## Phospholipids and acylcarnitines in undifferentiated human pluripotent stem cells

Human pluripotent stem cells at the undifferentiated stage were sampled as the starting point of a stepwise differentiation toward lung progenitor cells. The study compared wild-type lines with lines lacking surfactant protein B (SFTPB). A commercial targeted kit quantified a fixed panel of phosphatidylcholines, lysophosphatidylcholines, sphingomyelins, carnitine and acylcarnitines by flow-injection tandem mass spectrometry.

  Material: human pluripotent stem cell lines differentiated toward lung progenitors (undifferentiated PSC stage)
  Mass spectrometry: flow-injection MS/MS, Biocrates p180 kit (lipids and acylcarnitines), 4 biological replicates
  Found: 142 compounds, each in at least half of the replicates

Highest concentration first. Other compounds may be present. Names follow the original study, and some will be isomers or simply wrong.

  PC 34:1
  PC 36:2
  PC 32:1
  PC 34:2
  PC 32:0
  PC O-34:1
  PC 36:3
  SM 34:0;O2
  PC 30:0
  PC 38:3
  PC 36:1
  PC O-32:1
  PC 38:4
  PC O-38:4
  PC O-36:3
  PC O-38:3
  PC O-36:2
  PC O-34:2
  PC 32:2
  SM 42:0;O2
  SM 36:0;O2
  PC O-40:4
  PC 34:3
  PC 40:4
  PC 36:4
  PC O-36:1
  PC O-30:0
  PC O-38:5
  SM 42:1;O2
  PC O-36:4
  PC O-38:2
  PC O-34:0
  PC O-32:2
  PC O-40:3
  PC 40:3
  PC 40:5
  PC O-40:5
  PC 38:5
  SM 40:2;O3
  PC O-34:3
  LPC 14:0
  LPC 18:1
  SM 36:1;O2
  SM 34:1;O2
  PC O-36:0
  PC O-38:1
  LPC 16:0
  PC 40:6
  PC O-30:1
  PC 42:6
  PC 40:2
  PC 42:5
  LPC 16:1
  PC 32:3
  PC O-40:2
  PC 42:4
  PC O-42:0
  Carnitine
  PC O-38:6
  PC 36:5
  LPC 20:3
  PC O-42:5
  LPC 28:0
  PC O-36:5
  PC 36:0
  PC O-42:4
  PC 26:0
  PC O-40:6
  PC 28:1
  PC 34:4
  PC 38:6
  LPC 26:0
  PC 38:0
  PC 40:1
  LPC 28:1
  PC 30:2
  CAR 5:0;OH or CAR 4:0;DC;Me
  PC O-38:0
  PC O-40:1
  LPC 18:0
  PC O-42:3
  CAR 16:0;OH
  PC 42:2
  PC O-44:5
  LPC 24:0
  CAR 8:0
  PC O-42:1
  SM 38:2;O2
  LPC 18:2
  PC O-44:4
  LPC 26:1
  PC O-42:2
  CAR 5:0
  PC 42:0
  PC 36:6
  CAR 5:1
  CAR 12:0;DC
  PC O-44:6
  CAR 7:0;DC
  CAR 5:0;DC;Me
  PC 42:1
  CAR 16:1;OH
  SM 34:1;O3
  PC O-30:2
  CAR 10:2
  CAR 16:1
  CAR 12:0
  CAR 14:0
  CAR 16:2
  CAR 18:1
  CAR 10:0
  CAR 12:1
  CAR 16:0
  CAR 16:2;OH
  CAR 5:1;DC
  CAR 2:0
  PC 24:0
  CAR 14:1;OH
  CAR 18:1;OH
  CAR 5:0;DC or CAR 6:0;OH
  CAR 18:0
  CAR 10:1
  CAR 6:1
  LPC 20:4
  CAR 18:2
  CAR 6:0 or CAR 4:1;DC
  CAR 14:2;OH
  CAR 9:0
  CAR 3:0
  LPC 17:0
  CAR 14:2
  SM 32:1;O3
  PC O-44:3
  CAR 4:0
  SM 40:1;O3
  CAR 14:1
  SM 40:3;O2
  CAR 3:0;O2 or CAR 4:0;O
  CAR 3:0;OH
  CAR 4:1
  CAR 3:1
  SM 42:1;O3

PC 34:1, PC 36:2 and PC 32:1 are the most abundant species, a pattern typical of membranes rich in palmitate and oleate. Acylcarnitines are at the low end of the list. The replicates are repeated differentiations of a few cell lines. Species are reported only as summed chain compositions.